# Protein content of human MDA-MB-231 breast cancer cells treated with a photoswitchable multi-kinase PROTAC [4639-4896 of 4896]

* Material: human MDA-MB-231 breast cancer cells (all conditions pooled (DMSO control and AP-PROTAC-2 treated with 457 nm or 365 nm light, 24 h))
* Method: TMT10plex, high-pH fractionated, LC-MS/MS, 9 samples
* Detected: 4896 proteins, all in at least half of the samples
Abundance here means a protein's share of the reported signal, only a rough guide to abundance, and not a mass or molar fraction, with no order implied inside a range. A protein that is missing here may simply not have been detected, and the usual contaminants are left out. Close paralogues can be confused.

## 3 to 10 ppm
ABHD12 (Lysophosphatidylserine lipase ABHD12); ACBD5 (Acyl-CoA-binding domain-containing protein 5); ACTR5 (Actin-related protein 5); ADGRL2 (Adhesion G protein-coupled receptor L2); AGO1 (Protein argonaute-1); AKAP10 (A-kinase anchor protein 10, mitochondrial); ANAPC16 (Anaphase-promoting complex subunit 16); ARFGEF3 (Brefeldin A-inhibited guanine nucleotide-exchange protein 3); ARHGAP45 (Rho GTPase-activating protein 45); ARNT/ARNT2 (Aryl hydrocarbon receptor nuclear translocator); ASAP3 (Arf-GAP with SH3 domain, ANK repeat and PH domain-containing protein 3); ATF7IP (Activating transcription factor 7-interacting protein 1); ATG4B (Cysteine protease ATG4B); BAG4 (BAG family molecular chaperone regulator 4); BCAS3 (BCAS3 microtubule associated cell migration factor); BCL2L12 (Bcl-2-like protein 12); BET1 (BET1 homolog); BLOC1S3 (Biogenesis of lysosome-related organelles complex 1 subunit 3); BMP2K (BMP-2-inducible protein kinase); BOD1 (Biorientation of chromosomes in cell division protein 1); BRAP (BRCA1-associated protein); C12orf57 (Protein C10); C14orf119 (Uncharacterized protein C14orf119); C19orf25 (UPF0449 protein C19orf25); CA8 (Carbonic anhydrase-related protein); CCDC134 (Coiled-coil domain-containing protein 134); CCDC167 (Coiled-coil domain-containing protein 167); CCDC9B (Coiled-coil domain-containing protein 9B).
CCM2 (Cerebral cavernous malformations 2 protein); CDC25C (M-phase inducer phosphatase 3); CDS2 (Phosphatidate cytidylyltransferase 2); CEP350 (Centrosome-associated protein 350); CEP85 (Centrosomal protein of 85 kDa); CFAP100 (Cilia- and flagella-associated protein 100); CHM (Rab proteins geranylgeranyltransferase component A 1); CKLF (Chemokine-like factor); CLIP2 (CAP-Gly domain-containing linker protein 2); COG7 (Conserved oligomeric Golgi complex subunit 7); COL6A1 (Collagen alpha-1(VI) chain); COL6A2 (Collagen alpha-2(VI) chain); COMMD10 (COMM domain-containing protein 10); COMMD3 (COMM domain-containing protein 3); COMMD8 (COMM domain-containing protein 8); COQ6 (Ubiquinone biosynthesis monooxygenase COQ6, mitochondrial); COX15 (Heme A synthase COX15); CRACR2A (EF-hand calcium-binding domain-containing protein 4B); CXXC1 (CXXC-type zinc finger protein 1); CYB5R4 (Cytochrome b5 reductase 4); CYFIP2 (Cytoplasmic FMR1-interacting protein 2); DCAF6 (DDB1- and CUL4-associated factor 6); DHTKD1 (2-oxoadipate dehydrogenase complex component E1); DHX35 (Probable ATP-dependent RNA helicase DHX35); DOK1 (Docking protein 1); DUSP4 (Dual specificity protein phosphatase 4); DYRK1A/DYRK1B (Dual specificity tyrosine-phosphorylation-regulated kinase 1A); ENDOD1 (Endonuclease domain-containing 1 protein).
ENDOG (Endonuclease G, mitochondrial); EPM2AIP1 (EPM2A-interacting protein 1); F8A1 (40-kDa huntingtin-associated protein); FADD (FAS-associated death domain protein); FBXO9 (F-box only protein 9); FLYWCH2/FLYWCH1 (FLYWCH family member 2); GATC (Glutamyl-tRNA(Gln) amidotransferase subunit C, mitochondrial); GLRX (Glutaredoxin-1); GMEB1 (Glucocorticoid modulatory element-binding protein 1); GOLPH3L (Golgi phosphoprotein 3-like); GRAMD1A (Protein Aster-A); GTF3C3 (General transcription factor 3C polypeptide 3); HAUS5 (HAUS augmin-like complex subunit 5); HDAC3 (Histone deacetylase 3); HLA-E (HLA class I histocompatibility antigen, alpha chain E); HMCES (Abasic site processing protein HMCES); HTRA1 (Serine protease HTRA1); IGF2BP2 (Insulin-like growth factor 2 mRNA-binding protein 2); IGSF8 (Immunoglobulin superfamily member 8); ILRUN (Protein ILRUN); INTS2 (Integrator complex subunit 2); IRS2 (Insulin receptor substrate 2); ISY1 (Pre-mRNA-splicing factor ISY1 homolog); ITFG1 (T-cell immunomodulatory protein); LAMC2 (Laminin subunit gamma-2); LPXN (Leupaxin); LRATD2 (Protein LRATD2); LRCH4 (Leucine-rich repeat and calponin homology domain-containing protein 4).
LRRC8C (Volume-regulated anion channel subunit LRRC8C); LYN (Tyrosine-protein kinase Lyn); LYPLAL1 (Lysophospholipase-like protein 1); MAF1 (Repressor of RNA polymerase III transcription MAF1 homolog); MAN1A2 (Mannosyl-oligosaccharide 1,2-alpha-mannosidase IB); MAN1B1 (Endoplasmic reticulum mannosyl-oligosaccharide 1,2-alpha-mannosidase); MAP3K4 (Mitogen-activated protein kinase kinase kinase 4); MBLAC2 (Acyl-coenzyme A thioesterase MBLAC2); MCAM (Cell surface glycoprotein MUC18); MFN1 (Mitofusin-1); MFSD8 (Major facilitator superfamily domain-containing protein 8); MGAT4B (Alpha-1,3-mannosyl-glycoprotein 4-beta-N-acetylglucosaminyltransferase B); MINDY3 (Ubiquitin carboxyl-terminal hydrolase MINDY-3); MIOS (GATOR2 complex protein MIOS); MKLN1 (Muskelin); MORC2 (ATPase MORC2); MPG (DNA-3-methyladenine glycosylase); MPP7 (MAGUK p55 subfamily member 7); MRPS17 (Small ribosomal subunit protein uS17m); MRPS21 (Small ribosomal subunit protein bS21m); MRPS24 (Small ribosomal subunit protein uS3m); MTA3 (Metastasis-associated protein MTA3); MTX2 (Metaxin-2); NAA30 (N-alpha-acetyltransferase 30); NAGA (Alpha-N-acetylgalactosaminidase); NDUFA13 (NADH dehydrogenase [ubiquinone] 1 alpha subcomplex subunit 13); NGDN (Neuroguidin); NHEJ1 (Non-homologous end-joining factor 1).
NMRAL1 (NmrA-like family domain-containing protein 1); NOP14 (Nucleolar protein 14); NVL (Nuclear valosin-containing protein-like); OBSL1 (Obscurin-like protein 1); ORMDL1/ORMDL2 (ORM1-like protein 1); PACS2 (Phosphofurin acidic cluster sorting protein 2); PANK2/PANK1 (Pantothenate kinase 2, mitochondrial); PDE4DIP (Myomegalin); PDE6D (Retinal rod rhodopsin-sensitive cGMP 3',5'-cyclic phosphodiesterase subunit delta); PEX5 (Peroxisomal targeting signal 1 receptor); PITHD1 (PITH domain-containing protein 1); PJA2 (E3 ubiquitin-protein ligase Praja-2); PLEKHF1 (Pleckstrin homology domain-containing family F member 1); POLR3A (DNA-directed RNA polymerase III subunit RPC1); PPAN (Suppressor of SWI4 1 homolog); PPDPF (Pancreatic progenitor cell differentiation and proliferation factor); PPFIBP2 (Liprin-beta-2); PPIL2 (RING-type E3 ubiquitin-protein ligase PPIL2); PPP1R16A (Protein phosphatase 1 regulatory subunit 16A); PPP1R21 (Protein phosphatase 1 regulatory subunit 21); PTAR1 (Protein prenyltransferase alpha subunit repeat-containing protein 1); PTPN9 (Tyrosine-protein phosphatase non-receptor type 9); PTPRM (Receptor-type tyrosine-protein phosphatase mu); RAB24 (Ras-related protein Rab-24); RAB27B (Ras-related protein Rab-27B); RAB43/ARHGEF17/BRI3BP/… (Ras-related protein Rab-43); RAD18 (E3 ubiquitin-protein ligase RAD18); RALGPS2 (Ras-specific guanine nucleotide-releasing factor RalGPS2).
RELCH (RAB11-binding protein RELCH); RNF220 (E3 ubiquitin-protein ligase RNF220); RPRD1A (Regulation of nuclear pre-mRNA domain-containing protein 1A); RRP1 (Ribosomal RNA processing protein 1 homolog A); SEZ6L2 (Seizure 6-like protein 2); SFT2D3 (Vesicle transport protein SFT2C); SH3D19 (SH3 domain-containing protein 19); SLC1A4 (Neutral amino acid transporter A); SLC25A12 (Electrogenic aspartate/glutamate antiporter SLC25A12, mitochondrial); SLU7 (Pre-mRNA-splicing factor SLU7); SMPD4 (Sphingomyelin phosphodiesterase 4); SNX7 (Sorting nexin-7); SP110 (Sp110 nuclear body protein); SPRED2 (Sprouty-related, EVH1 domain-containing protein 2); SPRY2 (Protein sprouty homolog 2); SPRYD7 (SPRY domain-containing protein 7); STK11IP (Serine/threonine-protein kinase 11-interacting protein); STRIP2 (Striatin-interacting protein 2); STX16 (Syntaxin-16); STX6 (Syntaxin-6); SUZ12 (Polycomb protein SUZ12); SYNGR1 (Synaptogyrin-1); TANK (TRAF family member-associated NF-kappa-B activator); TARBP2 (RISC-loading complex subunit TARBP2); TBC1D22B (TBC1 domain family member 22B); TBC1D2B (TBC1 domain family member 2B); TCF3 (Transcription factor E2-alpha); TCP11L1 (T-complex protein 11-like protein 1).
TFCP2 (Alpha-globin transcription factor CP2); TGFB1 (Transforming growth factor beta-1 proprotein); TGFBR1 (TGF-beta receptor type-1); TIMELESS (Protein timeless homolog); TIMM10 (Mitochondrial import inner membrane translocase subunit Tim10); TIMM17B (Mitochondrial import inner membrane translocase subunit Tim17-B); TPMT (Thiopurine S-methyltransferase); TRAPPC2/TRAPPC2B (Trafficking protein particle complex subunit 2); TRAPPC5 (Trafficking protein particle complex subunit 5); TRIM11 (E3 ubiquitin-protein ligase TRIM11); TRIM24 (Transcription intermediary factor 1-alpha); TRIM5 (Tripartite motif-containing protein 5); TSC1 (Hamartin); TTPAL (Alpha-tocopherol transfer protein-like); TUBGCP4 (Gamma-tubulin complex component 4); TUFT1 (Tuftelin); TXNDC15 (Thioredoxin domain-containing protein 15); TYMP (Thymidine phosphorylase); UAP1L1 (UDP-N-acetylhexosamine pyrophosphorylase-like protein 1); UBE2B (Ubiquitin-conjugating enzyme E2 B); UGCG (Ceramide glucosyltransferase); UNC119B (Protein unc-119 homolog B); USP1 (Ubiquitin carboxyl-terminal hydrolase 1); VARS2 (Valine--tRNA ligase, mitochondrial); VPS26C (Vacuolar protein sorting-associated protein 26C); VPS8 (Vacuolar protein sorting-associated protein 8 homolog); WASHC2C (WASH complex subunit 2C); WDSUB1 (WD repeat, SAM and U-box domain-containing protein 1).
WWTR1 (WW domain-containing transcription regulator protein 1); XAGE1A (X antigen family member 1); YIF1B (Protein YIF1B); ZFYVE26 (Zinc finger FYVE domain-containing protein 26).

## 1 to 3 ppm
ABRACL (Costars family protein ABRACL); AMIGO2 (Amphoterin-induced protein 2); ANKRD52 (Serine/threonine-protein phosphatase 6 regulatory ankyrin repeat subunit C); AP4E1 (AP-4 complex subunit epsilon-1); ATG2A (Autophagy-related protein 2 homolog A); BAZ1A (Bromodomain adjacent to zinc finger domain protein 1A); BIN3 (Bridging integrator 3); BIRC2/BIRC3 (Baculoviral IAP repeat-containing protein 2); BRD9 (Bromodomain-containing protein 9); CEP131 (Centrosomal protein of 131 kDa); CHD2 (Chromodomain-helicase-DNA-binding protein 2); COX20 (Cytochrome c oxidase assembly protein COX20, mitochondrial); DTWD1 (tRNA-uridine aminocarboxypropyltransferase 1); EPB41L3 (Band 4.1-like protein 3); ERRFI1 (ERBB receptor feedback inhibitor 1); FBRS (Probable fibrosin-1); GNPAT (Dihydroxyacetone phosphate acyltransferase); GOLT1B (Vesicle transport protein GOT1B); GPN2 (GPN-loop GTPase 2); HSD17B2 (17-beta-hydroxysteroid dehydrogenase type 2); HSPA12A (Heat shock 70 kDa protein 12A); KLF16 (Krueppel-like factor 16); MAP2K7 (Dual specificity mitogen-activated protein kinase kinase 7); MED11 (Mediator of RNA polymerase II transcription subunit 11); MOB4 (MOB-like protein phocein); MT-ND4 (NADH-ubiquinone oxidoreductase chain 4); NHSL3 (NHS-like protein 3); NOL3 (Nucleolar protein 3); PPP1R37 (Protein phosphatase 1 regulatory subunit 37).
PPP6R2 (Serine/threonine-protein phosphatase 6 regulatory subunit 2); PTPRK (Receptor-type tyrosine-protein phosphatase kappa); PUS7L (Pseudouridylate synthase PUS7L); RANGRF (Ran guanine nucleotide release factor); RASSF7 (Ras association domain-containing protein 7); RGS12 (Regulator of G-protein signaling 12); RIMOC1 (RAB7A-interacting MON1-CCZ1 complex subunit 1); RMC1 (Regulator of MON1-CCZ1 complex); RNF123 (E3 ubiquitin-protein ligase RNF123); SFXN2 (Sideroflexin-2); SHOC2 (Leucine-rich repeat protein SHOC-2); SIRT6 (NAD-dependent protein deacylase sirtuin-6); SMARCD1 (SWI/SNF-related matrix-associated actin-dependent regulator of chromatin subfamily D member 1); SPRYD4 (SPRY domain-containing protein 4); SPTLC3 (Serine palmitoyltransferase 3); STAG1 (Cohesin subunit SA-1); TBCEL (Tubulin-specific chaperone cofactor E-like protein); TIMP2 (Metalloproteinase inhibitor 2); TOX4 (TOX high mobility group box family member 4); TRMU (Mitochondrial tRNA-specific 2-thiouridylase 1); UNC93B1 (Protein unc-93 homolog B1); URGCP (Up-regulator of cell proliferation).

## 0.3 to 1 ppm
ABHD4 ((Lyso)-N-acylphosphatidylethanolamine lipase); ADD2 (Beta-adducin); HS2ST1 (Heparan sulfate 2-O-sulfotransferase 1); MITD1 (MIT domain-containing protein 1); MON1B (Vacuolar fusion protein MON1 homolog B); UTP15 (U3 small nucleolar RNA-associated protein 15 homolog).

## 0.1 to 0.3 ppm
ZNF318 (Zinc finger protein 318).